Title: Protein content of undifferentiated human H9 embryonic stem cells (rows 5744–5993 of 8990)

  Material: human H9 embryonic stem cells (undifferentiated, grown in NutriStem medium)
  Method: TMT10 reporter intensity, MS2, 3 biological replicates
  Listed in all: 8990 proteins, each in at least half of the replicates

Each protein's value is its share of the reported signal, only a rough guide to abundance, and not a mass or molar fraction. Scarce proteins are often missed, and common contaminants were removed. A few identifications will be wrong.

rank	gene_name	description	amount (ppm)
5744	ZBTB39	Zinc finger and BTB domain-containing protein 39	25
5745	AP5Z1	AP-5 complex subunit zeta-1	25
5746	F8A1	40-kDa huntingtin-associated protein	25
5747	PRKAG2	5'-AMP-activated protein kinase subunit gamma-2	25
5748	MARS2	Methionine--tRNA ligase, mitochondrial	25
5749	PIP4P1	Type 1 phosphatidylinositol 4,5-bisphosphate 4-phosphatase	25
5750	TNFAIP8	Tumor necrosis factor alpha-induced protein 8	25
5751	ELL	RNA polymerase II elongation factor ELL	25
5752	GID4	Glucose-induced degradation protein 4 homolog	25
5753	NIPSNAP2	Protein NipSnap homolog 2	25
5754	ZNF696	Zinc finger protein 696	25
5755	JUND	Transcription factor JunD	25
5756	NECAP1	Adaptin ear-binding coat-associated protein 1	25
5757	BLOC1S2	Biogenesis of lysosome-related organelles complex 1 subunit 2	25
5758	FABP7	Fatty acid-binding protein, brain	25
5759	PLCG2	1-phosphatidylinositol 4,5-bisphosphate phosphodiesterase gamma-2	25
5760	CBX6	Chromobox protein homolog 6	25
5761	SMIM12	Small integral membrane protein 12	25
5762	BNIP2	BCL2/adenovirus E1B 19 kDa protein-interacting protein 2	25
5763	EMILIN3	EMILIN-3	25
5764	KCTD9	BTB/POZ domain-containing protein KCTD9	25
5765	POLR2D	DNA-directed RNA polymerase II subunit RPB4	25
5766	PATJ	InaD-like protein	25
5767	REEP3	Receptor expression-enhancing protein 3	25
5768	NCAPH2	Condensin-2 complex subunit H2	25
5769	RXRB	Retinoic acid receptor RXR-beta	25
5770	FBXL12	F-box/LRR-repeat protein 12	24
5771	LXN	Latexin	24
5772	TSEN54	tRNA-splicing endonuclease subunit Sen54	24
5773	NPEPL1	Probable aminopeptidase NPEPL1	24
5774	SARDH	Sarcosine dehydrogenase, mitochondrial	24
5775	PXK	PX domain-containing protein kinase-like protein	24
5776	CACUL1	CDK2-associated and cullin domain-containing protein 1	24
5777	NUFIP1	FMR1-interacting protein NUFIP1	24
5778	DOHH	Deoxyhypusine hydroxylase	24
5779	TAOK3	Serine/threonine-protein kinase TAO3	24
5780	LRCH4	Leucine-rich repeat and calponin homology domain-containing protein 4	24
5781	GEMIN8	Gem-associated protein 8	24
5782	LZTR1	Leucine-zipper-like transcriptional regulator 1	24
5783	RILPL1	RILP-like protein 1	24
5784	BBS7	BBSome complex member BBS7	24
5785	SH3RF1	E3 ubiquitin-protein ligase SH3RF1	24
5786	ZNF618	Zinc finger protein 618	24
5787	TRMT11	tRNA (guanine(10)-N(2))-methyltransferase TRMT11	24
5788	IDO1	Indoleamine 2,3-dioxygenase 1	24
5789	ACADS	Short-chain specific acyl-CoA dehydrogenase, mitochondrial	24
5790	MPV17L2	Mpv17-like protein 2	24
5791	AZGP1	Zinc-alpha-2-glycoprotein	24
5792	NRDE2	Nuclear exosome regulator NRDE2	24
5793	LRCH3	DISP complex protein LRCH3	24
5794	PLEKHF2	Pleckstrin homology domain-containing family F member 2	24
5795	TAGLN3	Transgelin-3	24
5796	C1orf52	UPF0690 protein C1orf52	24
5797	DDX25	ATP-dependent RNA helicase DDX25	24
5798	DSE	Dermatan-sulfate epimerase	24
5799	CKS2	Cyclin-dependent kinases regulatory subunit 2	24
5800	POLR2I	DNA-directed RNA polymerase II subunit RPB9	24
5801	PIK3R1	Phosphatidylinositol 3-kinase regulatory subunit alpha	24
5802	LMF2	Lipase maturation factor 2	24
5803	NEK3	Serine/threonine-protein kinase Nek3	24
5804	SLC35A4	SLC35A4 upstream open reading frame protein	24
5805	IGSF3	Immunoglobulin superfamily member 3	24
5806	CELSR1	Cadherin EGF LAG seven-pass G-type receptor 1	24
5807	ZNF768	Zinc finger protein 768	24
5808	FAM124A	Protein FAM124A	24
5809	GPC2	Glypican-2	24
5810	CCDC18	Coiled-coil domain-containing protein 18	24
5811	TRIM16	Tripartite motif-containing protein 16	24
5812	SLC12A7	Solute carrier family 12 member 7	24
5813	METTL26	Methyltransferase-like 26	24
5814	PTEN	Phosphatidylinositol 3,4,5-trisphosphate 3-phosphatase and dual-specificity protein phosphatase PTEN	24
5815	EIF4EBP2	Eukaryotic translation initiation factor 4E-binding protein 2	24
5816	CYB5R4	Cytochrome b5 reductase 4	24
5817	MTIF3	Translation initiation factor IF-3, mitochondrial	24
5818	DYM	Dymeclin	24
5819	RSL24D1	Probable ribosome biogenesis protein RLP24	24
5820	DYNLT1	Dynein light chain Tctex-type 1	24
5821	PTGR2	Prostaglandin reductase 2	24
5822	MRPL35	Large ribosomal subunit protein bL35m	24
5823	BLTP1	Bridge-like lipid transfer protein family member 1	24
5824	UPRT	Uracil phosphoribosyltransferase homolog	24
5825	RAP2A	Ras-related protein Rap-2a	24
5826	ZCCHC9	Zinc finger CCHC domain-containing protein 9	24
5827	LCMT2	tRNA wybutosine-synthesizing protein 4	24
5828	CYP2U1	Cytochrome P450 2U1	24
5829	B3GLCT	Beta-1,3-glucosyltransferase	24
5830	PPP1CC	Serine/threonine-protein phosphatase PP1-gamma catalytic subunit	24
5831	PLGRKT	Plasminogen receptor (KT)	24
5832	DHX32	Putative pre-mRNA-splicing factor ATP-dependent RNA helicase DHX32	24
5833	NCEH1	Neutral cholesterol ester hydrolase 1	24
5834	NSL1	Kinetochore-associated protein NSL1 homolog	24
5835	ANTXR2	Anthrax toxin receptor 2	24
5836	DSTYK	Dual serine/threonine and tyrosine protein kinase	23
5837	PCGF2	Polycomb group RING finger protein 2	23
5838	ODF2	Outer dense fiber protein 2	23
5839	OPA3	Optic atrophy 3 protein	23
5840	SIL1	Nucleotide exchange factor SIL1	23
5841	PKP3	Plakophilin-3	23
5842	PLEKHO1	Pleckstrin homology domain-containing family O member 1	23
5843	STX6	Syntaxin-6	23
5844	ARL4C	ADP-ribosylation factor-like protein 4C	23
5845	CLGN	Calmegin	23
5846	GGT1/GGT3P/GGT2P	Glutathione hydrolase 1 proenzyme	23
5847	CHKB	Choline/ethanolamine kinase	23
5848	SAP30L	Histone deacetylase complex subunit SAP30L	23
5849	ZFAND1	AN1-type zinc finger protein 1	23
5850	TNIP1	TNFAIP3-interacting protein 1	23
5851	TAP2	Antigen peptide transporter 2	23
5852	MIEF1	Mitochondrial dynamics protein MIEF1	23
5853	UNC119	Protein unc-119 homolog A	23
5854	TAB2	TGF-beta-activated kinase 1 and MAP3K7-binding protein 2	23
5855	PTCD2	Pentatricopeptide repeat-containing protein 2, mitochondrial	23
5856	ARL5A	ADP-ribosylation factor-like protein 5A	23
5857	FBXO3	F-box only protein 3	23
5858	PLSCR3	Phospholipid scramblase 3	23
5859	MAF1	Repressor of RNA polymerase III transcription MAF1 homolog	23
5860	FIG4	Polyphosphoinositide phosphatase	23
5861	RASGRF2	Ras-specific guanine nucleotide-releasing factor 2	23
5862	GNPDA2	Glucosamine-6-phosphate deaminase 2	23
5863	BMP2K	BMP-2-inducible protein kinase	23
5864	KCMF1	E3 ubiquitin-protein ligase KCMF1	23
5865	PDZD8	PDZ domain-containing protein 8	23
5866	CDC37L1	Hsp90 co-chaperone Cdc37-like 1	23
5867	RECK	Reversion-inducing cysteine-rich protein with Kazal motifs	23
5868	KLHL25	Kelch-like protein 25	23
5869	SPG21	Maspardin	23
5870	SLITRK4	SLIT and NTRK-like protein 4	23
5871	ZNF507	Zinc finger protein 507	23
5872	POLR2K	DNA-directed RNA polymerases I, II, and III subunit RPABC4	23
5873	MEX3D	RNA-binding protein MEX3D	23
5874	ATG101	Autophagy-related protein 101	23
5875	SPICE1	Spindle and centriole-associated protein 1	23
5876	PBX2	Pre-B-cell leukemia transcription factor 2	23
5877	YIF1B	Protein YIF1B	23
5878	SLIT3	Slit homolog 3 protein	23
5879	TADA1	Transcriptional adapter 1	23
5880	BRPF1	Peregrin	23
5881	VGF	Neurosecretory protein VGF	23
5882	ZNF148	Zinc finger protein 148	23
5883	UBQLN2	Ubiquilin-2	23
5884	MEX3C	RNA-binding E3 ubiquitin-protein ligase MEX3C	23
5885	ZFYVE21	Zinc finger FYVE domain-containing protein 21	23
5886	ATXN3	Ataxin-3	23
5887	RABL2B/RABL2A	Rab-like protein 2B	23
5888	UBAC1	Ubiquitin-associated domain-containing protein 1	23
5889	PRDM14	PR domain zinc finger protein 14	23
5890	RNF181	E3 ubiquitin-protein ligase RNF181	23
5891	CDCP1	CUB domain-containing protein 1	23
5892	LIN7A	Protein lin-7 homolog A	23
5893	MLKL	Mixed lineage kinase domain-like protein	23
5894	MTMR3	Phosphatidylinositol-3,5-bisphosphate 3-phosphatase MTMR3	23
5895	NUDT2	Bis(5'-nucleosyl)-tetraphosphatase [asymmetrical]	23
5896	PRKAR1B	cAMP-dependent protein kinase type I-beta regulatory subunit	23
5897	SIGMAR1	Sigma non-opioid intracellular receptor 1	23
5898	TMEM115	Transmembrane protein 115	23
5899	ARFRP1	ADP-ribosylation factor-related protein 1	23
5900	TMX4	Thioredoxin-related transmembrane protein 4	23
5901	DMXL2	DmX-like protein 2	23
5902	USP6NL	USP6 N-terminal-like protein	23
5903	ANK1	Ankyrin-1	23
5904	HTRA2	Serine protease HTRA2, mitochondrial	23
5905	GGACT	Gamma-glutamylaminecyclotransferase	23
5906	TSPYL1	Testis-specific Y-encoded-like protein 1	23
5907	GPCPD1	Glycerophosphocholine phosphodiesterase GPCPD1	23
5908	TRMT61A	tRNA (adenine(58)-N(1))-methyltransferase catalytic subunit TRMT61A	23
5909	TIMP2	Metalloproteinase inhibitor 2	23
5910	RPP14	Ribonuclease P protein subunit p14	23
5911	ITGA4	Integrin alpha-4	23
5912	RGS10	Regulator of G-protein signaling 10	23
5913	RPS6KB2	Ribosomal protein S6 kinase beta-2	23
5914	HAUS2	HAUS augmin-like complex subunit 2	23
5915	MAP1LC3B/MAP1LC3B2	Microtubule-associated protein 1 light chain 3 beta	22
5916	DVL3	Segment polarity protein dishevelled homolog DVL-3	22
5917	LPCAT2	Lysophosphatidylcholine acyltransferase 2	22
5918	CIAO3	Cytosolic iron-sulfur assembly component 3	22
5919	GLT8D1	Glycosyltransferase 8 domain-containing protein 1	22
5920	PI4K2B	Phosphatidylinositol 4-kinase type 2-beta	22
5921	AKT3	RAC-gamma serine/threonine-protein kinase	22
5922	RNF169	E3 ubiquitin-protein ligase RNF169	22
5923	OXNAD1	Oxidoreductase NAD-binding domain-containing protein 1	22
5924	LAMTOR5	Ragulator complex protein LAMTOR5	22
5925	ZFP91	E3 ubiquitin-protein ligase ZFP91	22
5926	MED30	Mediator of RNA polymerase II transcription subunit 30	22
5927	PIK3R2	Phosphatidylinositol 3-kinase regulatory subunit beta	22
5928	TMEM237	Transmembrane protein 237	22
5929	ZNF195	Zinc finger protein 195	22
5930	PCDHB2	Protocadherin beta-2	22
5931	GRIP1	Glutamate receptor-interacting protein 1	22
5932	GPAT4	Glycerol-3-phosphate acyltransferase 4	22
5933	COL5A2	Collagen alpha-2(V) chain	22
5934	ARMH3	Armadillo-like helical domain-containing protein 3	22
5935	PCMTD2	Protein-L-isoaspartate O-methyltransferase domain-containing protein 2	22
5936	SLC39A6	Zinc transporter ZIP6	22
5937	COMMD8	COMM domain-containing protein 8	22
5938	JAK1	Tyrosine-protein kinase JAK1	22
5939	DNAJC25	DnaJ homolog subfamily C member 25	22
5940	CDK14	Cyclin-dependent kinase 14	22
5941	EPN2	Epsin-2	22
5942	DNTTIP1	Deoxynucleotidyltransferase terminal-interacting protein 1	22
5943	PRKAB1	5'-AMP-activated protein kinase subunit beta-1	22
5944	METTL8	tRNA N(3)-cytidine methyltransferase METTL8, mitochondrial	22
5945	DUS1L	tRNA-dihydrouridine(16/17) synthase [NAD(P)(+)]-like	22
5946	TEAD4	Transcriptional enhancer factor TEF-3	22
5947	NDEL1	Nuclear distribution protein nudE-like 1	22
5948	EVL	Ena/VASP-like protein	22
5949	SH3GL3	Endophilin-A3	22
5950	SYNPO2	Synaptopodin-2	22
5951	DNPH1	5-hydroxymethyl-dUMP N-hydrolase	22
5952	IFFO2	Intermediate filament family orphan 2	22
5953	TPRG1L	Tumor protein p63-regulated gene 1-like protein	22
5954	RPS6KB1	Ribosomal protein S6 kinase beta-1	22
5955	ZSWIM8	Zinc finger SWIM domain-containing protein 8	22
5956	KLHL11	Kelch-like protein 11	22
5957	CCDC177	Coiled-coil domain-containing protein 177	22
5958	NUDT3	Diphosphoinositol polyphosphate phosphohydrolase 1	22
5959	PHACTR2	Phosphatase and actin regulator 2	22
5960	KCTD3	BTB/POZ domain-containing protein KCTD3	22
5961	RBM4B	RNA-binding protein 4B	22
5962	PSMG4	Proteasome assembly chaperone 4	22
5963	TUBGCP5	Gamma-tubulin complex component 5	22
5964	MED8	Mediator of RNA polymerase II transcription subunit 8	22
5965	PSD3	PH and SEC7 domain-containing protein 3	22
5966	HOMER2	Homer protein homolog 2	22
5967	FAM8A1	Protein FAM8A1	22
5968	CTU1	Cytoplasmic tRNA 2-thiolation protein 1	22
5969	SEPHS2	Selenide, water dikinase 2	22
5970	PREX1	Phosphatidylinositol 3,4,5-trisphosphate-dependent Rac exchanger 1 protein	22
5971	PHYHIPL	Phytanoyl-CoA hydroxylase-interacting protein-like	22
5972	SCAP	Sterol regulatory element-binding protein cleavage-activating protein	22
5973	ZKSCAN1	Zinc finger protein with KRAB and SCAN domains 1	22
5974	ANKRD27	Ankyrin repeat domain-containing protein 27	22
5975	TRIT1	tRNA dimethylallyltransferase	22
5976	MRPS11	Small ribosomal subunit protein uS11m	22
5977	IFT22	Intraflagellar transport protein 22 homolog	22
5978	CHCHD6	MICOS complex subunit MIC25	22
5979	CORO2B	Coronin-2B	22
5980	ATG4C	Cysteine protease ATG4C	22
5981	MFHAS1	Malignant fibrous histiocytoma-amplified sequence 1	22
5982	ABAT	4-aminobutyrate aminotransferase, mitochondrial	22
5983	MTF2	Metal-response element-binding transcription factor 2	22
5984	RNF34	E3 ubiquitin-protein ligase RNF34	22
5985	ZNF143	Zinc finger protein 143	22
5986	SHQ1	Protein SHQ1 homolog	22
5987	IFT56	Intraflagellar transport protein 56	22
5988	PRXL2B	Prostamide/prostaglandin F synthase	22
5989	CEP44	Centrosomal protein of 44 kDa	22
5990	DGKZ	Diacylglycerol kinase zeta	22
5991	NGFR	Tumor necrosis factor receptor superfamily member 16	22
5992	NUBPL	Iron-sulfur cluster transfer protein NUBPL	22
5993	ERVK3-1	Endogenous retrovirus group K3 member 1	22